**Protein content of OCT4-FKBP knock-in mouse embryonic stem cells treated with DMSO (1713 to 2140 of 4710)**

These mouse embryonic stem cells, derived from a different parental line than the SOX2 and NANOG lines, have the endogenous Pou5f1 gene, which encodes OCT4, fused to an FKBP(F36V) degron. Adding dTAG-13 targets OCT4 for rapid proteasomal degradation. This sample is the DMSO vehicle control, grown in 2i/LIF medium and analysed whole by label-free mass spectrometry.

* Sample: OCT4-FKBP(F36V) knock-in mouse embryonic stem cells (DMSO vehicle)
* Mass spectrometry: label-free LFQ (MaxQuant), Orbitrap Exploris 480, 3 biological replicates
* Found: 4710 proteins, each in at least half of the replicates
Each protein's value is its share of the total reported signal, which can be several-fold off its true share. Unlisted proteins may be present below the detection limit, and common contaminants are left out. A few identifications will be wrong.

Nup214 (Nuclear pore complex protein Nup214): 84 ppm; Mrps34 (Small ribosomal subunit protein mS34): 84 ppm; Otud4 (OTU domain-containing protein 4): 83 ppm; Msto1 (Protein misato homolog 1): 83 ppm; Srsf9 (Serine/arginine-rich splicing factor 9): 83 ppm; Uaca (Uveal autoantigen with coiled-coil domains and ankyrin repeats): 83 ppm; Ist1 (IST1 homolog): 83 ppm; Sco1 (Protein SCO1 homolog, mitochondrial): 83 ppm; Nudcd1 (NudC domain-containing protein 1): 83 ppm; Lin7c (Protein lin-7 homolog C): 83 ppm; Map2k2 (Dual specificity mitogen-activated protein kinase kinase 2): 83 ppm; Fbxo22 (F-box only protein 22): 83 ppm; Arpc5l (Actin-related protein 2/3 complex subunit 5-like protein): 83 ppm; Tmx3 (Protein disulfide-isomerase TMX3): 83 ppm; Myg1 (MYG1 exonuclease): 83 ppm; Aacs (Acetoacetyl-CoA synthetase): 83 ppm; Champ1 (Chromosome alignment-maintaining phosphoprotein 1): 83 ppm; Golt1b (Vesicle transport protein GOT1B): 83 ppm, seen in 2 of 3; Alg13 (UDP-N-acetylglucosamine transferase subunit ALG13): 83 ppm; Xpo4 (Exportin-4): 83 ppm; Txlna (Alpha-taxilin): 82 ppm; Fsaf1 (40S small subunit processome assembly factor 1): 82 ppm; Xab2 (Pre-mRNA-splicing factor SYF1): 82 ppm; Fcf1 (rRNA-processing protein FCF1 homolog): 82 ppm; Jade1 (Protein Jade-1): 82 ppm; Hspbp1 (Hsp70-binding protein 1): 82 ppm; Pipox (Peroxisomal sarcosine oxidase): 82 ppm.
Mfap1b/Mfap1a (Microfibrillar-associated protein 1B): 82 ppm; Cnot9 (CCR4-NOT transcription complex subunit 9): 82 ppm; Gja1 (Gap junction alpha-1 protein): 82 ppm, seen in 2 of 3; Ndufa12 (NADH dehydrogenase [ubiquinone] 1 alpha subcomplex subunit 12): 82 ppm; Sympk (Symplekin): 82 ppm; Leo1 (RNA polymerase-associated protein LEO1): 82 ppm; Cdk2 (Cyclin-dependent kinase 2): 82 ppm; Max (Protein max): 82 ppm; Jup (Junction plakoglobin): 82 ppm; Armt1 (Damage-control phosphatase ARMT1): 82 ppm; Ndufa6 (NADH dehydrogenase [ubiquinone] 1 alpha subcomplex subunit 6): 82 ppm; Tradd (Tumor necrosis factor receptor type 1-associated DEATH domain protein): 82 ppm, seen in 2 of 3; Eif2b1 (Translation initiation factor eIF2B subunit alpha): 82 ppm; Mrps35 (Small ribosomal subunit protein mS35): 81 ppm; Cip2a (Protein CIP2A): 81 ppm; Akap1 (A-kinase anchor protein 1, mitochondrial): 81 ppm; Wdhd1 (WD repeat and HMG-box DNA-binding protein 1): 81 ppm; Utp6 (U3 small nucleolar RNA-associated protein 6 homolog): 81 ppm; Morc3 (MORC family CW-type zinc finger protein 3): 81 ppm; Brd4 (Bromodomain-containing protein 4): 81 ppm; Kntc1 (Kinetochore-associated protein 1): 81 ppm; Srbd1 (S1 RNA-binding domain-containing protein 1): 81 ppm; Hexb (Beta-hexosaminidase subunit beta): 81 ppm; Poldip2 (Polymerase delta-interacting protein 2): 81 ppm; Isy1 (Pre-mRNA-splicing factor ISY1 homolog): 81 ppm; Renbp (N-acylglucosamine 2-epimerase): 81 ppm; Ythdc2 (3'-5' RNA helicase YTHDC2): 81 ppm, seen in 2 of 3.
Pfkm (ATP-dependent 6-phosphofructokinase, muscle type): 81 ppm; Tpm1 (Tropomyosin alpha-1 chain): 80 ppm; Trim24 (Transcription intermediary factor 1-alpha): 80 ppm; Ankrd17 (Ankyrin repeat domain-containing protein 17): 80 ppm; Atl2 (Atlastin-2): 80 ppm; Crlf3 (Cytokine receptor-like factor 3): 80 ppm; Rab35 (Ras-related protein Rab-35): 80 ppm; Hibadh (3-hydroxyisobutyrate dehydrogenase, mitochondrial): 80 ppm; Hacd3 (Very-long-chain (3R)-3-hydroxyacyl-CoA dehydratase 3): 80 ppm; Pspc1 (Paraspeckle component 1): 80 ppm; Ahctf1 (Protein ELYS): 80 ppm; Lage3 (EKC/KEOPS complex subunit Lage3): 80 ppm; Cops8 (COP9 signalosome complex subunit 8): 80 ppm; Pcm1 (Pericentriolar material 1 protein): 80 ppm; Eppk1 (Epiplakin): 80 ppm; Rcl1 (RNA 3'-terminal phosphate cyclase-like protein): 80 ppm; Adprh (ADP-ribosylhydrolase ARH1): 80 ppm; Prkar1a (cAMP-dependent protein kinase type I-alpha regulatory subunit): 79 ppm; Ndufa5 (NADH dehydrogenase [ubiquinone] 1 alpha subcomplex subunit 5): 79 ppm; Acot9 (Acyl-coenzyme A thioesterase 9, mitochondrial): 79 ppm; Grsf1 (G-rich sequence factor 1): 79 ppm; Nfatc2ip (NFATC2-interacting protein): 79 ppm; Mrps26 (Small ribosomal subunit protein mS26): 79 ppm; Ppp4r2 (Serine/threonine-protein phosphatase 4 regulatory subunit 2): 79 ppm; Use1 (Vesicle transport protein USE1): 79 ppm; Paox (Peroxisomal N(1)-acetyl-spermine/spermidine oxidase): 79 ppm; Stx12 (Syntaxin-12): 79 ppm.
Sp1 (Transcription factor Sp1): 79 ppm; Nol10 (Nucleolar protein 10): 79 ppm; Smc6 (Structural maintenance of chromosomes protein 6): 79 ppm; Ep400 (E1A-binding protein p400): 79 ppm; Phax (Phosphorylated adapter RNA export protein): 79 ppm; Dsp (Desmoplakin): 78 ppm; Mrfap1 (MORF4 family-associated protein 1): 78 ppm; Dnaja3 (DnaJ homolog subfamily A member 3, mitochondrial): 78 ppm; Ubr3 (E3 ubiquitin-protein ligase UBR3): 78 ppm; Cltb (Clathrin light chain B): 78 ppm; Rptor (Regulatory-associated protein of mTOR): 78 ppm; Ubr4 (E3 ubiquitin-protein ligase UBR4): 78 ppm; Exosc6 (Exosome complex component MTR3): 78 ppm; Ctsz (Cathepsin Z): 78 ppm; Utp3 (Something about silencing protein 10): 78 ppm; Maoa (Amine oxidase [flavin-containing] A): 78 ppm; Pold2 (DNA polymerase delta subunit 2): 78 ppm; Igbp1 (Immunoglobulin-binding protein 1): 78 ppm; Tmco1 (Calcium load-activated calcium channel): 78 ppm; Faf1 (FAS-associated factor 1): 78 ppm; Rbm22 (Pre-mRNA-splicing factor RBM22): 78 ppm; Chmp5 (Charged multivesicular body protein 5): 78 ppm; Rnaseh2c (Ribonuclease H2 subunit C): 78 ppm; Mphosph10 (U3 small nucleolar ribonucleoprotein protein MPP10): 77 ppm; Ctsa (Lysosomal protective protein): 77 ppm; Fam98b (Protein FAM98B): 77 ppm; Ykt6 (Synaptobrevin homolog YKT6): 77 ppm.
Trip10 (Cdc42-interacting protein 4): 77 ppm; Glul (Glutamine synthetase): 77 ppm; Pfdn6 (Prefoldin subunit 6): 77 ppm; Nol11 (Nucleolar protein 11): 77 ppm; Reps1 (RalBP1-associated Eps domain-containing protein 1): 77 ppm; Mrps24 (Small ribosomal subunit protein uS3m): 77 ppm; Arhgef1 (Rho guanine nucleotide exchange factor 1): 77 ppm; Camk2g (Calcium/calmodulin-dependent protein kinase type II subunit gamma): 77 ppm; Pafah1b3 (Platelet-activating factor acetylhydrolase IB subunit alpha1): 76 ppm; Acadl (Long-chain specific acyl-CoA dehydrogenase, mitochondrial): 76 ppm; Cnot3 (CCR4-NOT transcription complex subunit 3): 76 ppm; Ckap4 (Cytoskeleton-associated protein 4): 76 ppm; Eif3m (Eukaryotic translation initiation factor 3 subunit M): 76 ppm; Yap1 (Transcriptional coactivator YAP1): 76 ppm; Prkaca (cAMP-dependent protein kinase catalytic subunit alpha): 76 ppm; Kifc1 (Kinesin-like protein KIFC1): 76 ppm; Src (Proto-oncogene tyrosine-protein kinase Src): 76 ppm; Mtx2 (Metaxin-2): 76 ppm; Hirip3 (HIRA-interacting protein 3): 76 ppm; Edc3 (Enhancer of mRNA-decapping protein 3): 76 ppm; Pisd (Phosphatidylserine decarboxylase proenzyme, mitochondrial): 76 ppm; Ccdc18 (Coiled-coil domain-containing protein 18): 76 ppm; Tns3 (Tensin-3): 76 ppm; Wdr33 (pre-mRNA 3' end processing protein WDR33): 76 ppm; Cdk7 (Cyclin-dependent kinase 7): 75 ppm; Por (NADPH--cytochrome P450 reductase): 75 ppm; Gatd3 (Glutamine amidotransferase-like class 1 domain-containing protein 3, mitochondrial): 75 ppm.
Cstf3 (Cleavage stimulation factor subunit 3): 75 ppm; Rfc1 (Replication factor C subunit 1): 75 ppm; Uck2 (Uridine-cytidine kinase 2): 75 ppm; Diablo (Diablo IAP-binding mitochondrial protein): 75 ppm; Ubfd1 (Ubiquitin domain-containing protein UBFD1): 75 ppm; Far1 (Fatty acyl-CoA reductase 1): 75 ppm; Znf532 (Zinc finger protein 532): 75 ppm, seen in 2 of 3; Ptk7 (Inactive tyrosine-protein kinase 7): 75 ppm; Ndufb4 (NADH dehydrogenase [ubiquinone] 1 beta subcomplex subunit 4): 75 ppm; Kif23 (Kinesin-like protein KIF23): 75 ppm; Pfdn1 (Prefoldin subunit 1): 75 ppm; Nsmce3 (Non-structural maintenance of chromosomes element 3 homolog): 75 ppm; Lire1 (LINE-1 retrotransposable element ORF1 protein): 75 ppm, seen in 2 of 3; Plekhf2 (Pleckstrin homology domain-containing family F member 2): 75 ppm; Cenpv (Centromere protein V): 74 ppm; Myo1b (Unconventional myosin-Ib): 74 ppm; Cyfip1 (Cytoplasmic FMR1-interacting protein 1): 74 ppm; IntS13 (Integrator complex subunit 13): 74 ppm; Dctn6 (Dynactin subunit 6): 74 ppm; Anln (Anillin): 74 ppm; Epcam (Epithelial cell adhesion molecule): 74 ppm; Zc3hc1 (Zinc finger C3HC-type protein 1): 74 ppm; Hadhb (Trifunctional enzyme subunit beta, mitochondrial): 74 ppm; Rras2 (Ras-related protein R-Ras2): 74 ppm; Gls (Glutaminase kidney isoform, mitochondrial): 74 ppm; Pfdn5 (Prefoldin subunit 5): 74 ppm; Ncoa5 (Nuclear receptor coactivator 5): 74 ppm.
Gnl2 (Nucleolar GTP-binding protein 2): 74 ppm; Ddx10 (Probable ATP-dependent RNA helicase DDX10): 73 ppm; Dap3 (Small ribosomal subunit protein mS29): 73 ppm; Arid3a (AT-rich interactive domain-containing protein 3A): 73 ppm; Fkbp9 (Peptidyl-prolyl cis-trans isomerase FKBP9): 73 ppm; Ddx24 (ATP-dependent RNA helicase DDX24): 73 ppm; Ap1s1 (AP-1 complex subunit sigma-1A): 73 ppm; Ssu72 (RNA polymerase II subunit A C-terminal domain phosphatase SSU72): 73 ppm; Poglut1 (Protein O-glucosyltransferase 1): 73 ppm; Cpne1 (Copine-1): 73 ppm; Clpb (Mitochondrial disaggregase): 73 ppm; Pex14 (Peroxisomal membrane protein PEX14): 73 ppm; Plcb3 (1-phosphatidylinositol 4,5-bisphosphate phosphodiesterase beta-3): 73 ppm; Sap130 (Histone deacetylase complex subunit SAP130): 73 ppm; Rala (Ras-related protein Ral-A): 73 ppm; Hdhd5 (Haloacid dehalogenase-like hydrolase domain-containing 5): 72 ppm; Znf568 (Zinc finger protein 568): 72 ppm; Gtse1 (G2 and S phase-expressed protein 1): 72 ppm; Fblim1 (Filamin-binding LIM protein 1): 72 ppm; Srpra (Signal recognition particle receptor subunit alpha): 72 ppm; Ubxn4 (UBX domain-containing protein 4): 72 ppm; Slc29a1 (Equilibrative nucleoside transporter 1): 72 ppm; Aatf (Protein AATF): 72 ppm; Snx6 (Sorting nexin-6): 72 ppm; Ergic1 (Endoplasmic reticulum-Golgi intermediate compartment protein 1): 72 ppm; Ckap2 (Cytoskeleton-associated protein 2): 72 ppm; Pqbp1 (Polyglutamine-binding protein 1): 72 ppm.
Dynlt1 (Dynein light chain Tctex-type 1): 72 ppm; Etnk1 (Ethanolamine kinase 1): 72 ppm; Vta1 (Vacuolar protein sorting-associated protein VTA1 homolog): 72 ppm; Ugdh (UDP-glucose 6-dehydrogenase): 72 ppm; Senp3 (Sentrin-specific protease 3): 72 ppm; Nacc1 (Nucleus accumbens-associated protein 1): 72 ppm; Cenph (Centromere protein H): 72 ppm; Ndufa7 (NADH dehydrogenase [ubiquinone] 1 alpha subcomplex subunit 7): 72 ppm; Pir (Pirin): 71 ppm; Copg2 (Coatomer subunit gamma-2): 71 ppm; Ublcp1 (Ubiquitin-like domain-containing CTD phosphatase 1): 71 ppm; Ccar2 (Cell cycle and apoptosis regulator protein 2): 71 ppm; Nploc4 (Nuclear protein localization protein 4 homolog): 71 ppm; Tjp1 (Tight junction protein 1): 71 ppm; Hs1bp3 (HCLS1-binding protein 3): 71 ppm; Prim1 (DNA primase small subunit): 71 ppm; Slain1 (SLAIN motif-containing protein 1): 71 ppm, seen in 2 of 3; Cstf2 (Cleavage stimulation factor subunit 2): 71 ppm; Enah (Protein enabled homolog): 71 ppm; Afdn (Afadin): 71 ppm; Smarcad1 (SWI/SNF-related matrix-associated actin-dependent regulator of chromatin subfamily A containing DEAD/H box 1): 71 ppm; Sde2 (Splicing regulator SDE2): 71 ppm; Stk24 (Serine/threonine-protein kinase 24): 71 ppm; Snx1 (Sorting nexin-1): 71 ppm; Gpn1 (GPN-loop GTPase 1): 71 ppm; Wdr46 (WD repeat-containing protein 46): 71 ppm; Nr2c2ap (Nuclear receptor 2C2-associated protein): 71 ppm.
Akr1b8 (Aldose reductase-related protein 2): 71 ppm, seen in 2 of 3; Tmx2 (Thioredoxin-related transmembrane protein 2): 71 ppm; Nudt2 (Bis(5'-nucleosyl)-tetraphosphatase [asymmetrical]): 71 ppm; Mbd3 (Methyl-CpG-binding domain protein 3): 71 ppm; Pycr1 (Pyrroline-5-carboxylate reductase 1, mitochondrial): 71 ppm; Rbm27 (RNA-binding protein 27): 71 ppm; Ppp1r10 (Serine/threonine-protein phosphatase 1 regulatory subunit 10): 71 ppm; Rsl24d1 (Probable ribosome biogenesis protein RLP24): 70 ppm; Gnai3 (Guanine nucleotide-binding protein G(i) subunit alpha-3): 70 ppm; Nsf (Vesicle-fusing ATPase): 70 ppm; Gorasp2 (Golgi reassembly-stacking protein 2): 70 ppm; Tor1aip2 (Torsin-1A-interacting protein 2): 70 ppm; Strbp (Spermatid perinuclear RNA-binding protein): 70 ppm; Ufl1 (E3 UFM1-protein ligase 1): 70 ppm; Opa1 (Dynamin-like GTPase OPA1, mitochondrial): 70 ppm; Ago2 (Protein argonaute-2): 70 ppm; Seh1l (Nucleoporin SEH1): 70 ppm; Cwc22 (Pre-mRNA-splicing factor CWC22 homolog): 70 ppm; Rsu1 (Ras suppressor protein 1): 70 ppm; Spag7 (Sperm-associated antigen 7): 70 ppm; Ccs (Copper chaperone for superoxide dismutase): 70 ppm; Ipo11 (Importin-11): 70 ppm; Mrps18b (Small ribosomal subunit protein mS40): 70 ppm; Tbc1d15 (TBC1 domain family member 15): 70 ppm; Stx8 (Syntaxin-8): 70 ppm; Sltm (SAFB-like transcription modulator): 70 ppm; Lman2 (Vesicular integral-membrane protein VIP36): 70 ppm.
Wdr76 (WD repeat-containing protein 76): 70 ppm; Mrps22 (Small ribosomal subunit protein mS22): 69 ppm; Znf622 (Cytoplasmic 60S subunit biogenesis factor ZNF622): 69 ppm; Rbm26 (RNA-binding protein 26): 69 ppm; Rabggta (Geranylgeranyl transferase type-2 subunit alpha): 69 ppm; Hmbs (Porphobilinogen deaminase): 69 ppm; Exosc2 (Exosome complex component RRP4): 69 ppm; Nudcd3 (NudC domain-containing protein 3): 69 ppm; Ythdf1 (YTH domain-containing family protein 1): 69 ppm; Pus7 (Pseudouridylate synthase 7 homolog): 69 ppm; Fanci (Fanconi anemia group I protein homolog): 69 ppm; Txndc9 (Thioredoxin domain-containing protein 9): 69 ppm; Capns1 (Calpain small subunit 1): 69 ppm; Mlec (Malectin): 69 ppm; Fam98a (Protein FAM98A): 69 ppm; Pgp (Glycerol-3-phosphate phosphatase): 69 ppm; Polr1c (DNA-directed RNA polymerases I and III subunit RPAC1): 69 ppm; Aldh4a1 (Delta-1-pyrroline-5-carboxylate dehydrogenase, mitochondrial): 69 ppm; Scaf8 (SR-related and CTD-associated factor 8): 69 ppm; Kansl1 (KAT8 regulatory NSL complex subunit 1): 69 ppm; Stub1 (E3 ubiquitin-protein ligase CHIP): 69 ppm; Cops5 (COP9 signalosome complex subunit 5): 69 ppm; Tut4 (Terminal uridylyltransferase 4): 69 ppm; Gtf2e1 (General transcription factor IIE subunit 1): 69 ppm; Ctr9 (RNA polymerase-associated protein CTR9 homolog): 68 ppm; Pds5b (Sister chromatid cohesion protein PDS5 homolog B): 68 ppm; Hk1 (Hexokinase-1): 68 ppm.
Scamp3 (Secretory carrier-associated membrane protein 3): 68 ppm; Ccdc25 (Coiled-coil domain-containing protein 25): 68 ppm; Pbrm1 (Protein polybromo-1): 68 ppm; Fxr2 (RNA-binding protein FXR2): 68 ppm; Supt6h (Transcription elongation factor SPT6): 68 ppm; Ifitm2 (Interferon-induced transmembrane protein 2): 68 ppm; Nemf (Ribosome quality control complex subunit NEMF): 68 ppm; Mad1l1 (Mitotic spindle assembly checkpoint protein MAD1): 68 ppm; Rexo4 (RNA exonuclease 4): 68 ppm; Dad1 (Dolichyl-diphosphooligosaccharide--protein glycosyltransferase subunit DAD1): 68 ppm; Ppp1r12a (Protein phosphatase 1 regulatory subunit 12A): 68 ppm; Pycr3 (Pyrroline-5-carboxylate reductase 3): 68 ppm; Ddah2 (Putative hydrolase DDAH2): 68 ppm; Nle1 (Notchless protein homolog 1): 68 ppm; Cryzl1 (Quinone oxidoreductase-like protein 1): 68 ppm; Sp3 (Transcription factor Sp3): 68 ppm; Krr1 (KRR1 small subunit processome component homolog): 68 ppm; Nrdc (Nardilysin): 68 ppm; Cryz (Quinone oxidoreductase): 68 ppm; Pdcd10 (Programmed cell death protein 10): 68 ppm; Ccdc93 (Coiled-coil domain-containing protein 93): 67 ppm; Ndufs8 (NADH dehydrogenase [ubiquinone] iron-sulfur protein 8, mitochondrial): 67 ppm; Guk1 (Guanylate kinase): 67 ppm; Pdlim5 (PDZ and LIM domain protein 5): 67 ppm; Denr (Density-regulated protein): 67 ppm; Elp4 (Elongator complex protein 4): 67 ppm; Micos10 (MICOS complex subunit Mic10): 67 ppm.
Psme4 (Proteasome activator complex subunit 4): 67 ppm; Tpm4 (Tropomyosin alpha-4 chain): 67 ppm; Ubr5 (E3 ubiquitin-protein ligase UBR5): 67 ppm; Sdf2 (Stromal cell-derived factor 2): 67 ppm; Cul5 (Cullin-5): 67 ppm; Eif2d (Eukaryotic translation initiation factor 2D): 67 ppm; Snap23 (Synaptosomal-associated protein 23): 67 ppm; Racgap1 (Rac GTPase-activating protein 1): 67 ppm; Sdhd (Succinate dehydrogenase [ubiquinone] cytochrome b small subunit, mitochondrial): 67 ppm; Sec11a (Signal peptidase complex catalytic subunit SEC11A): 67 ppm; Dnajc19 (Mitochondrial import inner membrane translocase subunit TIM14): 67 ppm; Mrtfa (Myocardin-related transcription factor A): 67 ppm, seen in 2 of 3; Pacsin2 (Protein kinase C and casein kinase substrate in neurons protein 2): 67 ppm; Cul3 (Cullin-3): 67 ppm; Znf106 (Zinc finger protein 106): 67 ppm; Exosc4 (Exosome complex component RRP41): 67 ppm; Hexa (Beta-hexosaminidase subunit alpha): 67 ppm; Ilkap (Integrin-linked kinase-associated serine/threonine phosphatase 2C): 66 ppm; Fip1l1 (Pre-mRNA 3'-end-processing factor FIP1): 66 ppm; Pdcl3 (Phosducin-like protein 3): 66 ppm; Rnf40 (E3 ubiquitin-protein ligase BRE1B): 66 ppm; Dlg1 (Disks large homolog 1): 66 ppm; Zmym4 (Zinc finger MYM-type protein 4): 66 ppm; Myadm (Myeloid-associated differentiation marker): 66 ppm; Eif4e2 (Eukaryotic translation initiation factor 4E type 2): 66 ppm; Adprs (ADP-ribosylhydrolase ARH3): 66 ppm; Ppp1r14b (Protein phosphatase 1 regulatory subunit 14B): 66 ppm.
Cab39 (Calcium-binding protein 39): 66 ppm; Tiprl (TIP41-like protein): 66 ppm; Imp4 (U3 small nucleolar ribonucleoprotein protein IMP4): 66 ppm; Lypla2 (Acyl-protein thioesterase 2): 66 ppm; Dlgap5 (Disks large-associated protein 5): 66 ppm; Cbfb (Core-binding factor subunit beta): 65 ppm; Marchf5 (E3 ubiquitin-protein ligase MARCHF5): 65 ppm; Rer1 (Protein RER1): 65 ppm; Rpa3 (Replication protein A 14 kDa subunit): 65 ppm; Tom1 (Target of Myb1 membrane trafficking protein): 65 ppm; Asl (Argininosuccinate lyase): 65 ppm; Cdk9 (Cyclin-dependent kinase 9): 65 ppm; Fkbp8 (Peptidyl-prolyl cis-trans isomerase FKBP8): 65 ppm; Wdtc1 (WD and tetratricopeptide repeats protein 1): 65 ppm; DSCC1 (Sister chromatid cohesion protein DCC1): 65 ppm; Spcs3 (Signal peptidase complex subunit 3): 65 ppm, seen in 2 of 3; Mfsd10 (Major facilitator superfamily domain-containing protein 10): 65 ppm; Acad9 (Complex I assembly factor ACAD9, mitochondrial): 65 ppm; Ccdc12 (Coiled-coil domain-containing protein 12): 65 ppm; Tubg1/Tubg2 (Tubulin gamma-1 chain): 65 ppm; Ppp6r3 (Serine/threonine-protein phosphatase 6 regulatory subunit 3): 65 ppm; Atp6v1f (V-type proton ATPase subunit F): 65 ppm; Akr7a2 (Aflatoxin B1 aldehyde reductase member 2): 65 ppm; Ascc1 (Activating signal cointegrator 1 complex subunit 1): 65 ppm; Nop53 (Ribosome biogenesis protein NOP53): 64 ppm; Acat1 (Acetyl-CoA acetyltransferase, mitochondrial): 64 ppm; Pccb (Propionyl-CoA carboxylase beta chain, mitochondrial): 64 ppm.
Ercc6l (DNA excision repair protein ERCC-6-like): 64 ppm; Pop7 (Ribonuclease P protein subunit p20): 64 ppm; Fhl1 (Four and a half LIM domains protein 1): 64 ppm; Mettl16 (RNA N(6)-adenosine-methyltransferase METTL16): 64 ppm; Cwc27 (Spliceosome-associated protein CWC27 homolog): 64 ppm; Mtdh (Protein LYRIC): 64 ppm; Dctd (Deoxycytidylate deaminase): 64 ppm; Alad (Delta-aminolevulinic acid dehydratase): 64 ppm; Acsl4 (Long-chain-fatty-acid--CoA ligase 4): 64 ppm; Wasl (Actin nucleation-promoting factor WASL): 64 ppm; Hira (Protein HIRA): 64 ppm; Txnl4a (Thioredoxin-like protein 4A): 64 ppm; Aak1 (AP2-associated protein kinase 1): 64 ppm; Ankmy2 (Ankyrin repeat and MYND domain-containing protein 2): 64 ppm; Sec23ip (SEC23-interacting protein): 64 ppm; Tpx2 (Targeting protein for Xklp2): 64 ppm; Hexim1 (Protein HEXIM1): 64 ppm; Asah1 (Acid ceramidase): 64 ppm; Triobp (TRIO and F-actin-binding protein): 64 ppm; Stk38 (Serine/threonine-protein kinase 38): 63 ppm; Nif3l1 (NIF3-like protein 1): 63 ppm; Slx9 (Ribosome biogenesis protein SLX9 homolog): 63 ppm; Chchd5 (Coiled-coil-helix-coiled-coil-helix domain-containing protein 5): 63 ppm; Fam32a (Protein FAM32A): 63 ppm; Atp6v1c1 (V-type proton ATPase subunit C 1): 63 ppm; Atp6v1d (V-type proton ATPase subunit D): 63 ppm; Rpp40 (Ribonuclease P protein subunit p40): 63 ppm.
Hmga2 (High mobility group protein HMGI-C): 63 ppm; Prrc2a (Protein PRRC2A): 63 ppm; Rbm15 (RNA-binding protein 15): 63 ppm; Psmd10 (26S proteasome non-ATPase regulatory subunit 10): 63 ppm; Swap70 (Switch-associated protein 70): 63 ppm; Ncln (BOS complex subunit NCLN): 63 ppm; Dnajc10 (DnaJ homolog subfamily C member 10): 63 ppm; Ap3b1 (AP-3 complex subunit beta-1): 63 ppm; Ap3d1 (AP-3 complex subunit delta-1): 62 ppm; Ppig (Peptidyl-prolyl cis-trans isomerase G): 62 ppm; Cstf2t (Cleavage stimulation factor subunit 2 tau variant): 62 ppm; Llph (Protein LLP homolog): 62 ppm; Xpo7 (Exportin-7): 62 ppm; Isg20l2 (Interferon-stimulated 20 kDa exonuclease-like 2): 62 ppm; Ash2l (Set1/Ash2 histone methyltransferase complex subunit ASH2): 62 ppm; Smc5 (Structural maintenance of chromosomes protein 5): 62 ppm; Wdr74 (WD repeat-containing protein 74): 62 ppm; Parg (Poly(ADP-ribose) glycohydrolase): 62 ppm; Klhdc4 (Kelch domain-containing protein 4): 62 ppm; Usp15 (Ubiquitin carboxyl-terminal hydrolase 15): 62 ppm; Eif2b4 (Translation initiation factor eIF2B subunit delta): 62 ppm; Rbbp6 (E3 ubiquitin-protein ligase RBBP6): 62 ppm; Ppp2r1b (Serine/threonine-protein phosphatase 2A 65 kDa regulatory subunit A beta isoform): 62 ppm; Hibch (3-hydroxyisobutyryl-CoA hydrolase, mitochondrial): 62 ppm; Ccna2 (Cyclin-A2): 62 ppm; Stxbp2 (Syntaxin-binding protein 2): 62 ppm; Gna11 (Guanine nucleotide-binding protein subunit alpha-11): 62 ppm.
Pcid2 (PCI domain-containing protein 2): 62 ppm; Pakap (PALM2-AKAP2 fusion protein): 62 ppm; Gtf2b (Transcription initiation factor IIB): 62 ppm; Ndufb3 (NADH dehydrogenase [ubiquinone] 1 beta subcomplex subunit 3): 62 ppm; Swi5 (DNA repair protein SWI5 homolog): 62 ppm; Agps (Alkyldihydroxyacetonephosphate synthase, peroxisomal): 62 ppm; Fbxo15 (F-box only protein 15): 62 ppm; Coa3 (Cytochrome c oxidase assembly factor 3 homolog, mitochondrial): 61 ppm; Exosc5 (Exosome complex component RRP46): 61 ppm; Cpsf1 (Cleavage and polyadenylation specificity factor subunit 1): 61 ppm; Polr3e (DNA-directed RNA polymerase III subunit RPC5): 61 ppm; Sra1 (Steroid receptor RNA activator 1): 61 ppm; Asf1a (Histone chaperone ASF1A): 61 ppm; Stam2 (Signal transducing adapter molecule 2): 61 ppm; Stag1 (Cohesin subunit SA-1): 61 ppm; Szrd1 (SUZ RNA-binding domain-containing): 61 ppm; Glb1 (Beta-galactosidase): 61 ppm; Tpmt (Thiopurine S-methyltransferase): 61 ppm; Custos (Protein CUSTOS): 61 ppm; Polr2l (DNA-directed RNA polymerases I, II, and III subunit RPABC5): 61 ppm, seen in 2 of 3; Dus3l (tRNA-dihydrouridine(47) synthase [NAD(P)(+)]-like): 61 ppm; Gabpa (GA-binding protein alpha chain): 61 ppm; Slc1a5 (Neutral amino acid transporter B(0)): 61 ppm.